== Col22a1 Collagen, type XXII, alpha 1 in Mus musculus ==

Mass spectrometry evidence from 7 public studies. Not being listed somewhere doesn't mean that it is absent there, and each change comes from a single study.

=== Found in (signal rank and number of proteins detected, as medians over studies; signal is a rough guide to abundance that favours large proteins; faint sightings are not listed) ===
• muscle-tendon junction  #900 of 3400 (1 study)
• soleus muscle  #1400 of 5100 (2 studies, 1200 to 1600)
• tendon  #1500 of 3600 (1 study)
• medial prefrontal cortex  #1200 of 2400 (1 study)
• skeletal muscle  #1800 of 3700 (3 studies, 1800 to 2300)

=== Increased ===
• postnatal day 5 vs day 2 [oocytes isolated from mouse ovaries]: quantified only in P5 (n=6)
• postnatal day 15 vs day 10 [oocytes isolated from mouse ovaries]: 4.4× (n=6)